Mus musculus Three-prime repair exonuclease 1 (Trex1) [Q91XB0]

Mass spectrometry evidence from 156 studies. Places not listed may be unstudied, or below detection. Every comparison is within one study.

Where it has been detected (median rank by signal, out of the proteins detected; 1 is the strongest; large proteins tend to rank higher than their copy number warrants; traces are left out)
- liver-recruited macrophages — no. 480 of 4600 (1 study)
- spinal cord macrophages — no. 1100 of 8400 (1 study)
- splenic red pulp macrophages — no. 1000 of 6400 (1 study)
- bone marrow monocytes — no. 1000 of 4100 (1 study)
- preosteoclasts — no. 1200 of 5600 (1 study)
- bone marrow-derived macrophages — no. 1200 of 5100 (11 studies, middle half 1000 to 1600)
- peritoneal macrophages — no. 1500 of 6800 (1 study)
- cultured microglia — no. 1700 of 7000 (1 study)
- J774A.1 cells — no. 1600 of 5900 (1 study)
- lens fiber cells — no. 1000 of 2300 (1 study)
- MutuDC cells — no. 1700 of 6400 (1 study)
- bone marrow inflammatory monocytes — no. 1800 of 6700 (1 study)
- cecal submucosal edema — no. 1000 of 2100 (1 study)
- peritoneal exudate cells — no. 1600 of 4700 (1 study)
- Hoxb8-derived macrophages — no. 1800 of 5100 (2 studies, 1100 to 2500)
- macrophages — no. 1900 of 5500 (2 studies, 1700 to 2100)
- colon — no. 2500 of 8800 (3 studies, 2200 to 4700)
- microglia — no. 2100 of 6000 (9 studies, middle half 1800 to 2500)
- spleen — no. 2500 of 8100 (7 studies, 2000 to 5200)
- peritoneal mast cells — no. 1900 of 4700 (1 study)
- jejunum — no. 2500 of 7600 (2 studies, 2300 to 2700)
- immortalized bone marrow-derived macrophages — no. 2000 of 4400 (5 studies, 1500 to 3100)
- AML cells — no. 2400 of 5600 (1 study)
- bone marrow-derived dendritic cells — no. 1800 of 3200 (1 study)
- bone marrow-derived dendritic cells (Mus musculus with Murine coronavirus) — no. 1600 of 2600 (1 study)
- marginal zone B cells — no. 2200 of 4900 (1 study)
- splenic marginal zone B cells — no. 2200 of 4900 (1 study)
- hepatocytes — no. 2700 of 7100 (2 studies, 630 to 4800)
- mammary xenograft tumor (Homo sapiens with Mus musculus) — no. 2900 of 8100 (1 study)
- blood myeloid cells — no. 2500 of 6000 (1 study)
- CD4+ T cells — no. 2800 of 7100 (4 studies, 2400 to 5000)
- small intestine — no. 2400 of 5200 (1 study)
- lung neutrophils — no. 2200 of 4200 (1 study)
- liver sinusoidal endothelial cells — no. 2900 of 6500 (1 study)
- spleen B cells — no. 2800 of 5900 (2 studies, 2200 to 3500)
- RAW264.7 cells — no. 2700 of 5300 (3 studies, 2000 to 2900)
- B cells — no. 2900 of 6000 (3 studies, 2100 to 3400)
- activated B cells — no. 3500 of 7800 (2 studies, 3400 to 3600)
- osteoclasts — no. 2400 of 3400 (1 study)
- pericytes — no. 2900 of 5000 (1 study)
- CD8+ T cells — no. 3500 of 6900 (6 studies, 2900 to 4300)
- alveolar macrophages — no. 2700 of 4000 (1 study)
- activated CD4+ T cells — no. 2900 of 4600 (2 studies)
- lung tumor — no. 3200 of 5500 (1 study)
- visceral adipose tissue — no. 4100 of 8700 (1 study)
- T cells — no. 3400 of 5700 (2 studies, 2600 to 4100)
- cytotoxic T cells — no. 3700 of 6700 (4 studies, 2200 to 3900)
- liver — no. 3600 of 6400 (15 studies, middle half 2800 to 4200)
- skin fibroblasts — no. 3300 of 5400 (1 study)
- subcutaneous adipose tissue — no. 4300 of 8700 (1 study)
- embryonic fibroblasts — no. 4200 of 8200 (5 studies, 3300 to 5000)
- BV-2 cells — no. 3900 of 7100 (2 studies, 3400 to 4400)
- glomeruli — no. 4700 of 9700 (1 study)
- activated splenocytes — no. 3400 of 5000 (1 study)
- intestinal epithelial cells — no. 4100 of 7300 (1 study)
- leukemia stem cells — no. 3900 of 6100 (2 studies, 2400 to 5400)
- dorsal root ganglion — no. 4400 of 7600 (2 studies, 3400 to 5300)
- brown adipose tissue — no. 4500 of 7900 (1 study)
- gonadal white adipocytes — no. 4500 of 7600 (1 study)
- cardiomyocytes — no. 3800 of 5500 (1 study)
- thymus — no. 4600 of 7900 (2 studies, 4200 to 5000)
- lymph node T cells — no. 4400 of 7000 (1 study)
- N9 microglia — no. 4200 of 6300 (1 study)
- subcutaneous white adipose tissue — no. 4200 of 6100 (3 studies, 3900 to 4800)
- pelvis — no. 4200 of 6100 (1 study)
- Th2 cells — no. 4600 of 7200 (1 study)
- IMG microglial cells — no. 4800 of 7700 (2 studies, 4300 to 5300)
- femur — no. 4400 of 6200 (1 study)
- forearm bone — no. 4400 of 6400 (1 study)
- MIN6 cells — no. 5600 of 8300 (1 study)
- blood progenitor cells — no. 5600 of 8300 (1 study)
- lung — no. 5900 of 8500 (4 studies, 3700 to 6700)

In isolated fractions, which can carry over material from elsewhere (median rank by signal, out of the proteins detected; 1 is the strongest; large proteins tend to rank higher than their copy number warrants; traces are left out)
- bone marrow, membranes — no. 1000 of 8500 (1 study)

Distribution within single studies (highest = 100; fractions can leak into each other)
- cultured microglia 100, microglia 38, BV-2 cells 10
- small intestine 100, subcutaneous white adipose tissue 58, gonadal adipose tissue 51, spleen 40, down to brain 13

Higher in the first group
- Myc knockout vs control, in splenic follicular B cells from mice, sorted and activated in culture with anti-IgM and IL-4 for 24 h: 1.6× (n=3)
- LPS + IL-4 stimulation vs naive, in primary B cells from mouse lymph nodes, activated in culture: 2.6× (n=3)
- LPS and IL-4 (24 h) vs naive, in CD19+ B cells sorted from lymph nodes of adult C57BL/6 mice: 2× (n=3)
- GATA-2 -77 enhancer mutant vs wild type, in FACS-sorted blood progenitor cells from mice: 1.7× (n=3)
- methyl beta-cyclodextrin (24 h) vs vehicle, in membrane fraction of bone marrow cells from INR leukemic mice cultured ex vivo: 1.5× (n=3)
- Compound 27 Elovl1 inhibitor (5 days) vs vehicle, in cytoplasmic fraction of bone marrow cells from INR leukemic mice co-cultured with bone marrow endothelial cells: 1.9× (n=3)
- LPS (24 h) vs untreated, wild type, in bone marrow-derived macrophages from mice: 7.4× (n=3)
- LPS (48 h) vs untreated, wild type, in bone marrow-derived macrophages from mice: 8.4× (n=3)
- LPS vs untreated, in bone marrow-derived macrophages of C57BL/6 mice differentiated in culture with CSF1: 2.3× (n=3)
- LPS (10 ng/ml, 24 h) vs untreated, in bone marrow-derived macrophages differentiated in vitro with M-CSF from C57BL/6J mice: 2.3× (n=4)
- CD3/CD28 activation for 24 h vs non-stimulated, empty vector, in primary CD4+ T cells from mice transduced with an empty vector: 2.4× (n=4)
- CD3/CD28 activation for 48 h vs non-stimulated, empty vector, in primary CD4+ T cells from mice transduced with an empty vector: 2.6× (n=4)
- wild-type C. rodentium-attached cells (6 dpi) vs uninfected, in EpCAM+ colonic epithelial cells sorted from distal colon of C57BL/6 mice: 1.6× (n=3)
- CRM12 C. rodentium-attached cells (6 dpi) vs uninfected, in EpCAM+ colonic epithelial cells sorted from distal colon of C57BL/6 mice: 1.5× (n=3)
- treated vs untreated, in distal colon of mice: 1.8× (n=8)
- CYLD-deficient vs wild-type, day 3 of reprogramming, in mouse embryonic fibroblasts and early iPSC colonies during reprogramming with Yamanaka factors: 3.2× (n=3)
- CYLD-deficient vs wild-type, day 4 of reprogramming, in mouse embryonic fibroblasts and early iPSC colonies during reprogramming with Yamanaka factors: 1.6× (n=3)
- Clpp knockout vs control, both with non-targeting siRNA, in immortalized mouse embryonic fibroblasts: quantified only in CLPP KO (n=3)
- muscle-specific Taz knockout vs wild type, both on high-fat control diet, in gastrocnemius muscle of adult male mice: 1.6× (n=5)
- LPS (24 h) vs untreated, in wild type cells, in immortalized adult-derived mouse microglial (IMG) cells: 3.8× (n=3)
- LPS (24 h) vs untreated, in Kdm5b knockout cells, in immortalized adult-derived mouse microglial (IMG) cells: 2.6× (n=3)
- Pam3CSK4 (100 ng/mL, 6 h) vs untreated, in immortalized bone-marrow-derived macrophages from mice: 1.7× (n=3)
- extracellular Kdo2-lipid A (1 ng/mL, 24 h) vs untreated, in immortalized bone-marrow-derived macrophages from mice: 2.1× (n=3)
- Pam3CSK4 priming then transfected Kdo2-lipid A vs untreated, in immortalized bone-marrow-derived macrophages from mice: 2.4× (n=3)
- LPS (24 h) vs untreated, in immortalized mouse macrophages (wild type): 2.5× (n=3)
- LPS (6 h) vs untreated, in MARCKS knockout cells, in immortalized mouse macrophages with CRISPR MARCKS knockout: 2.2× (n=3)
- LPS (24 h) vs untreated, in MARCKS knockout cells, in immortalized mouse macrophages with CRISPR MARCKS knockout: 1.9× (n=3)
- Mycobacterium tuberculosis infection (MOI 5, 24 h) vs uninfected, in J774.2 mouse macrophage cells: 1.7× (n=3)
- liver-specific Uox knockout vs control, in kidney of mice with hepatocyte-specific Uox deletion and control mice: 1.8× (n=6)
- AML1-ETO-driven vs MLL-AF9-driven leukemia, in leukemia stem cell-enriched GFP+Kit+ bone marrow cells from mice transplanted with LSK cells transduced with an oncogene: 3.1× (n=4)
- Slc6a6 (TauT) knockout vs wild type, in Lin-negative leukemia stem cells sorted from spleens of leukemic mice: 1.6× (n=5)
- CDAHFD vs regular chow, in liver of mice: 1.6× (n=6)
- HPRT1 DsiRNA lipid nanoparticles vs no lipid nanoparticles, LDLR knockout, in liver of mice: 3.9× (n=3)
- hepatocyte-specific Atg7 knockout vs control, in cytoplasmic fraction of livers from 3-month-old C57BL/6 mice: 4.5×
- hepatocyte Atg7 knockout with p62 S351A vs control, in cytoplasmic fraction of livers from 3-month-old C57BL/6 mice: 2.2×
- hepatocyte Atg7 knockout with p62 T352A vs control, in cytoplasmic fraction of livers from 3-month-old C57BL/6 mice: 2.6×
- C26 tumour-bearing cachexia vs PBS control, both vehicle-treated, in liver of adult male CD2F1 mice: 2.7× (n=4)
- with gut microbiota vs germ-free, both fed high oleic safflower oil diet, in liver of mice: 1.5× (n=5)
- LPS plus insulin vs saline control, in lung of adult male C57BL/6 mice: quantified only in LPS + insulin (n=3)
- bleomycin (21 days) vs PBS, in wild type, in lung of adult C57BL/6J mice: 1.3× (n=3)
- Neisseria OMVs (50 µg/mL, 24 h) vs PBS, in mouse macrophages in culture: 3.7× (n=3)
- LPS (100 ng/ml, 24 h) vs untrained, in macrophages differentiated in culture from mouse Hoxb8 progenitors with M-CSF: 6.8× (n=4)
- poly(I:C) (10 µg/ml, 24 h) vs untrained, in macrophages differentiated in culture from mouse Hoxb8 progenitors with M-CSF: 8.6× (n=4)
- IgE, IL-4 and IL-33 vs untreated, in cultured primary mouse mast cells: 1.6× (n=4)
- CpG vs mock, in MutuDC dendritic cell line from mouse: 2.6× (n=3)
- cerulein-induced acute pancreatitis vs sham, in pancreas of mice: 2.6× (n=6)
- treated vs untreated, in proximal colon of mice: 1.8× (n=8)
- IFN-γ and LPS (24 h) vs untreated, in mouse RAW264.7 macrophage cell line: 6.7× (n=3, technical repeats)
- LPS vs untreated, in ROSA control knockout cells, in RAW264.7-Dox-Cas9 mouse macrophage cells with Cas9 induced by doxycycline: 4.9× (n=3)
- spared nerve injury vs sham surgery, 14 days after, in sciatic nerve of 4-week-old male mice: 1.6× (n=6)
- imiquimod with vehicle gel vs vehicle gel only, in back skin of adult mice: 1.6× (n=6)
- 4 weeks vs 1 week of age, in spleen of C57BL/6J mice: 2.9× (n=10)
- pathogenic Th2 (TSLP + anti-GITR) vs classical Th2 polarisation, in HDAC1 knockout cells, in in vitro polarised CD4+ T cells from spleen and lymph nodes of mice: 1.6× (n=4)
- IL-1β and IL-23 (psoriatic) vs IL-7 alone (homeostatic), in in vitro-expanded IL-17-producing γδ T cells from mouse lymph nodes: 2.2× (n=12)

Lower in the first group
- rapamycin vs no rapamycin, both with anti-IgM + anti-CD40 + IL-4, in primary B cells from mouse lymph nodes, activated in culture: 1.7× (n=3)
- TLR9 ligand added vs none, in wild-type B cells stimulated with anti-IgM and anti-CD40, in splenic CD23+ B cells from mice, purified and stimulated in vitro: 2.2× (n=4)
- TLR9 ligand added vs none, in Rock1 knockout B cells stimulated with anti-IgM and anti-CD40, in splenic CD23+ B cells from mice, purified and stimulated in vitro: 2.2× (n=4)
- midostaurin (100 nM, 24 h) vs untreated, in subcellular fractions of mouse Ba/F3 cells expressing FLT3-ITD in the juxtamembrane domain: quantified only in JMD F2 untreated (n=3)
- heterozygous Chchd10 mutant knock-in vs wild type, in heart tissue of mice: 1.6× (n=4)
- CCDC134 knockout vs control sgRen, in Hoxb8-immortalized myeloid progenitors from C57BL/6 mice differentiated into macrophages in culture: 1.9× (n=4)
- Kdm5b knockout pool vs wild type, both with 50 mM ethanol for 24 h, in immortalized adult-derived mouse microglial (IMG) cells: 1.6× (n=3)
- Kdm5b knockout pool vs wild type, both with LPS for 24 h, in immortalized adult-derived mouse microglial (IMG) cells: 1.8× (n=3)
- extracellular lipid IVa vs extracellular Kdo2-lipid A (1 ng/mL, 24 h), in immortalized bone-marrow-derived macrophages from mice: 1.7× (n=3)
- liver-specific Lonp1 knockout vs wild type, in liver of mice: 2.2× (n=3)
- low arginine vs normal arginine medium, both with DMSO, in mouse MBEC4 brain microvascular endothelial cells: 1.6× (n=3)
- low arginine vs normal arginine medium, both with GCN2iB, in mouse MBEC4 brain microvascular endothelial cells: 1.6× (n=3)
- fluvastatin pre-treatment vs none, both LPS + IL-4 in normal medium, in splenic B cells from adult C57BL/6J mice: 1.8× (n=4)
- cold (5 °C) vs thermoneutral (30 °C), 3 weeks, in subcutaneous white adipose tissue of male C57BL/6J mice: 1.7× (n=5)

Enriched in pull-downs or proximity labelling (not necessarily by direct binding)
- Biotin-pd7SK pull-down vs scrambled Biotin-scr control, in streptavidin pull-downs with biotinylated RNA oligonucleotides from lysate of mouse NSC-34 cells: quantified only in 7SK pull-down (n=3)

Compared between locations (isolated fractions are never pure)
- cTECs vs mTECs, in Mus musculus: 1.7× lower (n=3)
- kidney vs liver, ZT4, in Mus musculus nuclear extract: 5.2× lower (n=3)
- pDC vs cDC1, in Mus musculus: 1.6× higher (n=4)
- pDC vs cDC2, in Mus musculus: 3.3× higher (n=4)
- thymus vs spleen, in Mus musculus: quantified only in spleen (n=3)

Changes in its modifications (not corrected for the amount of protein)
- S166 phosphorylation (Q91XB0): dexamethasone vs untreated, both unstimulated, in mouse 3T3-L1 adipocytes differentiated in culture: 6× lower (n=4)
- S167 phosphorylation (Q91XB0): dexamethasone vs untreated, both insulin-stimulated, in mouse 3T3-L1 adipocytes differentiated in culture: 3.6× lower (n=4)
- S167 phosphorylation (Q91XB0): TNF vs untreated, both insulin-stimulated, in mouse 3T3-L1 adipocytes differentiated in culture: 3.8× higher (n=4)
- S167 phosphorylation (Q91XB0): TNF vs untreated, both unstimulated, in mouse 3T3-L1 adipocytes differentiated in culture: 5× higher (n=4)
- S261 phosphorylation (Q91XB0): chronic insulin vs untreated, both insulin-stimulated, in mouse 3T3-L1 adipocytes differentiated in culture: 4.8× higher (n=4)
- S261 phosphorylation (Q91XB0): TNF vs untreated, both insulin-stimulated, in mouse 3T3-L1 adipocytes differentiated in culture: 14× higher (n=4)